**ZFYVE1, Zinc finger FYVE domain-containing protein 1 in Homo sapiens [Q9HBF4] (entries 1 to 158 of 317)**

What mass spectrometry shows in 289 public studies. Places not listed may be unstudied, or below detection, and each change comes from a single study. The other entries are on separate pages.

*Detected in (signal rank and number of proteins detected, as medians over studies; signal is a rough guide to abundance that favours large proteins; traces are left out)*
- myotubes	no. 1100 of 4800 (1 study)
- blood platelets	no. 1100 of 4100 (1 study)
- HFFF2 cells (Homo sapiens with Human betaherpesvirus 5)	no. 1500 of 6800 (1 study)
- white matter	no. 1600 of 6900 (1 study)
- articular chondrocytes	no. 1800 of 7200 (1 study)
- LM2 cells	no. 1900 of 7400 (1 study)
- K029A cells	no. 1900 of 6600 (1 study)
- fibroblasts (Homo sapiens with human cytomegalovirus)	no. 2000 of 6600 (1 study)
- HFFF-TERT fibroblasts (Homo sapiens with Human betaherpesvirus 5)	no. 2100 of 7000 (2 studies, 1400 to 2900)
- PC-3 cells	no. 2100 of 6600 (8 studies, middle half 1900 to 3000)
- fibroblasts (Homo sapiens with Murine respirovirus)	no. 2200 of 7300 (1 study)
- prefrontal cortex	no. 2400 of 8500 (1 study)
- cholangiocytes	no. 2400 of 7500 (1 study)
- HFFF2 cells	no. 2300 of 6700 (1 study)
- kidney tubular epithelial cells	no. 2700 of 9200 (1 study)
- HEK293 Flp-In cells	no. 2700 of 8400 (1 study)
- RC-K8 cells	no. 2600 of 7800 (1 study)
- OCI-Ly1 cells	no. 2700 of 7900 (1 study)
- BT-549 cells	no. 2500 of 7000 (3 studies, 2400 to 3200)
- iPSC-derived cortical neurons	no. 2100 of 4600 (1 study)
- GSC456 glioblastoma stem cells	no. 2600 of 7000 (1 study)
- TEX cells	no. 2500 of 6800 (1 study)
- CA1 region of hippocampus	no. 2300 of 5300 (1 study)
- blood outgrowth endothelial cells	no. 3000 of 8300 (1 study)
- osteoblasts	no. 2800 of 7100 (1 study)
- iPSC-derived neurons	no. 2900 of 7500 (4 studies, 2300 to 4400)
- cardiac endothelial cells	no. 3100 of 8400 (1 study)
- Hs 578T cells	no. 2600 of 5500 (1 study)
- HFFF-TERT fibroblasts (Homo sapiens with human cytomegalovirus)	no. 2600 of 5800 (1 study)
- synovial membrane	no. 2900 of 7000 (1 study)
- astrocytes	no. 2600 of 5600 (1 study)
- hippocampus	no. 2500 of 4700 (2 studies, 2400 to 2700)
- kidney endothelial cells	no. 3400 of 8500 (1 study)
- iPSC-derived neural cells	no. 3400 of 8300 (1 study)
- ARPE-19 cells	no. 3400 of 8300 (1 study)
- mesangial cells	no. 3100 of 6800 (1 study)
- T47D cells	no. 2900 of 5800 (2 studies, 2500 to 3200)
- lung endothelial cells	no. 3500 of 8500 (1 study)
- liver endothelial cells	no. 3500 of 8400 (1 study)
- 1BR3-hTERT cells	no. 3300 of 7400 (1 study)
- iPSC-derived astrocytes (Homo sapiens with JC polyomavirus)	no. 3300 of 7600 (1 study)
- iPSC-derived endothelial cells	no. 3200 of 6700 (1 study)
- temporal cortex	no. 2700 of 4800 (2 studies, 2600 to 2700)
- differentiated neural progenitor cells	no. 3000 of 5900 (1 study)
- proximal tubular epithelial cells	no. 3100 of 6400 (1 study)
- bone marrow mesenchymal stem cells	no. 3300 of 7100 (1 study)
- aortic endothelial cells	no. 3700 of 8600 (1 study)
- HFFF-TERT fibroblasts	no. 3300 of 6900 (2 studies, 2900 to 3700)
- fibroblasts	no. 3300 of 6800 (3 studies, 2200 to 3400)
- cerebral organoids	no. 3400 of 7300 (2 studies, 2500 to 4300)
- HFFF-TERT fibroblasts (Homo sapiens with Vaccinia virus)	no. 3400 of 6900 (2 studies, 3000 to 3800)
- Flp-In 293 cells	no. 3500 of 7700 (1 study)
- TIG-3 cells	no. 3300 of 6700 (1 study)
- blood neutrophils	no. 2500 of 3900 (2 studies, 1700 to 3400)
- organotypic epidermis	no. 3300 of 6700 (1 study)
- astrocytes (Homo sapiens with Severe acute respiratory syndrome coronavirus 2)	no. 3100 of 5600 (1 study)
- coronary artery smooth muscle cells	no. 2600 of 4000 (1 study)
- kidney	no. 3300 of 6400 (1 study)
- brain endothelial cells	no. 3800 of 8500 (1 study)
- osteosarcoma cells	no. 3500 of 7100 (1 study)
- THP-1 macrophages	no. 3500 of 7100 (1 study)
- SW480 cells	no. 3900 of 8500 (3 studies, 3100 to 5200)
- mature monocyte-derived dendritic cells (Homo sapiens with human herpesvirus 2)	no. 2600 of 3800 (1 study)
- astrocytes (Homo sapiens with Human immunodeficiency virus 1 with Severe acute respiratory syndrome coronavirus 2)	no. 3100 of 5600 (1 study)
- MCF7 and T47D cells	no. 3700 of 7400 (1 study)
- glioma stem cells	no. 3900 of 8500 (2 studies, 3700 to 4200)
- SCaBER cells	no. 3100 of 5400 (1 study)
- glioblastoma	no. 3900 of 8300 (2 studies, 3500 to 4300)
- foreskin fibroblasts	no. 3600 of 7200 (1 study)
- induced neurons	no. 3700 of 7600 (3 studies, 3600 to 3900)
- endothelial colony forming cells	no. 3900 of 8300 (1 study)
- KBM-7 cells	no. 3700 of 7500 (1 study)
- THP-1 macrophages (Homo sapiens with Vaccinia virus)	no. 3700 of 7200 (1 study)
- BT-474 cells	no. 3700 of 7300 (2 studies, 2500 to 4900)
- OVCAR-8 cells	no. 3400 of 6000 (1 study)
- giant cell tumor of bone cells	no. 3600 of 7000 (1 study)
- brain	no. 3500 of 6300 (1 study)
- NB1 cells	no. 4000 of 8300 (2 studies, 2900 to 5200)
- mesenchymal stem cells	no. 3700 of 6900 (2 studies, 3600 to 3800)
- iPSC-derived neuronal cells	no. 3900 of 7600 (1 study)
- iPSC-derived midbrain progenitor cells	no. 3600 of 6700 (1 study)
- entorhinal cortex	no. 3100 of 4800 (1 study)
- heart left ventricle	no. 3700 of 6800 (2 studies, 3500 to 3900)
- HUVEC	no. 3900 of 7500 (4 studies, 3200 to 5700)
- bronchoalveolar lavage fluid	no. 3100 of 4600 (1 study)
- DAOY cells	no. 3800 of 7000 (1 study)
- 1321N1 cells	no. 4700 of 11000 (1 study)
- RCC4 cells	no. 3600 of 6300 (1 study)
- pancreatic duct-like organoids	no. 3200 of 5000 (2 studies, 2600 to 3800)
- iPSC-derived retinal pigment epithelium	no. 4000 of 7600 (1 study)
- PANC-1 cells	no. 3700 of 6600 (3 studies, 3000 to 5500)
- perirhinal cortex	no. 3300 of 4900 (1 study)
- SH-SY5Y cells	no. 4100 of 7500 (11 studies, middle half 3800 to 4500)
- iPSC-derived microglia	no. 3800 of 6700 (2 studies, 3300 to 4400)
- granulosa cells	no. 3500 of 5700 (1 study)
- umbilical vein endothelial cells	no. 3500 of 5600 (2 studies)
- fibroblasts (Homo sapiens with Human betaherpesvirus 5)	no. 3900 of 6900 (1 study)
- cortical organoids	no. 3300 of 4800 (1 study)
- U-87 MG cells	no. 4200 of 7900 (2 studies, 4100 to 4300)
- embryoid bodies	no. 4000 of 7200 (1 study)
- SaOS-2 cells	no. 4000 of 7000 (1 study)
- skin fibroblasts	no. 4100 of 7300 (2 studies, 2700 to 5400)
- pleura	no. 3500 of 5500 (1 study)
- AML cells	no. 3900 of 6600 (1 study)
- cardiac organoids	no. 3900 of 6600 (1 study)
- Huh7 cells	no. 4900 of 10000 (2 studies, 4400 to 5300)
- bronchial epithelial cells (Homo sapiens with Severe acute respiratory syndrome coronavirus 2)	no. 3500 of 5400 (1 study)
- NALM-6 cells	no. 4300 of 8100 (1 study)
- embryonic stem cells	no. 4600 of 9300 (2 studies, 4600 to 4700)
- induced pluripotent stem cells	no. 4300 of 7900 (8 studies, middle half 3800 to 5200)
- MEL202 R625G-DEG cells	no. 4300 of 7900 (1 study)
- HEK293T cells	no. 4300 of 8100 (6 studies, 3200 to 5300)
- iPSC-derived astrocytes	no. 4000 of 6900 (2 studies, 3800 to 4200)
- placenta barrier model	no. 4100 of 7000 (1 study)
- brain microvascular endothelial cells	no. 4000 of 6500 (2 studies, 3700 to 4300)
- gingival fibroblasts (Homo sapiens with Human alphaherpesvirus 1)	no. 3600 of 5200 (1 study)
- iPSC-derived dopaminergic neurons	no. 4600 of 8800 (1 study)
- lung	no. 4900 of 9800 (2 studies, 4500 to 5300)
- hepatocytes	no. 3500 of 5100 (1 study)
- cerebral cortex	no. 3700 of 5600 (1 study)
- neurons	no. 3800 of 5800 (1 study)
- cancer-associated fibroblasts	no. 4100 of 6700 (2 studies, 3900 to 4200)
- D283 Med cells	no. 4900 of 9600 (1 study)
- MIA PaCa-2 cells	no. 4300 of 7400 (2 studies, 3500 to 5000)
- HT-1080 cells	no. 4700 of 8900 (1 study)
- lentoid bodies	no. 4700 of 8700 (1 study)
- double-positive cells	no. 3800 of 5800 (1 study)
- dermal fibroblasts	no. 3800 of 5700 (4 studies, 220 to 4400)
- bronchial epithelial cells (Homo sapiens with Severe acute respiratory syndrome-related coronavirus)	no. 3700 of 5400 (1 study)
- liver sinusoidal endothelial cells	no. 4200 of 6800 (1 study)
- HEK293 cells	no. 4600 of 8200 (11 studies, middle half 3300 to 4900)
- bone marrow mesenchymal stromal cells	no. 3900 of 5800 (1 study)
- MDA-MB-231 cells	no. 4300 of 7000 (9 studies, middle half 3700 to 5100)
- bronchial epithelial cells	no. 3800 of 5500 (1 study)
- WM239A cells	no. 4400 of 7200 (1 study)
- Jurkat cells	no. 4500 of 7700 (3 studies, 2900 to 5000)
- synovial fibroblasts	no. 4000 of 6000 (1 study)
- monocyte-derived macrophages	no. 4000 of 5800 (2 studies, 3900 to 4000)
- HMC3 cells	no. 4700 of 8100 (2 studies, 3800 to 5600)
- melanoma cells	no. 4500 of 7400 (1 study)
- hTERT RPE-1 cells	no. 4600 of 7800 (2 studies, 4600 to 4700)
- H1299 cells	no. 4600 of 7500 (2 studies, 4500 to 4700)
- U2OS cells	no. 4600 of 7500 (8 studies, middle half 3700 to 4800)
- valve interstitial cells	no. 4600 of 7600 (1 study)
- U937 cells	no. 4500 of 7300 (1 study)
- skin organoid epidermis	no. 4500 of 7100 (1 study)
- MFM223 and MDA-MB-231 cells	no. 4400 of 6900 (1 study)
- COR-L24 cells	no. 4900 of 8500 (1 study)
- 22Rv1 cells	no. 4600 of 7300 (1 study)
- MV4-11 cells	no. 4800 of 8100 (2 studies, 4000 to 5600)
- hepatic stellate cells	no. 4300 of 6400 (1 study)
- urothelial cells	no. 4600 of 7500 (1 study)
- retinal pigment epithelium	no. 4500 of 7100 (1 study)
- HAP1 cells	no. 4700 of 7600 (3 studies, 3400 to 5800)
- renal proximal tubular epithelial cells	no. 4700 of 7500 (1 study)
- SK-MEL-28 cells	no. 5600 of 11000 (1 study)
- dermal microvascular endothelial cells	no. 4400 of 6700 (2 studies, 4000 to 4800)
- MDA-MB-468 cells	no. 5700 of 11000 (1 study)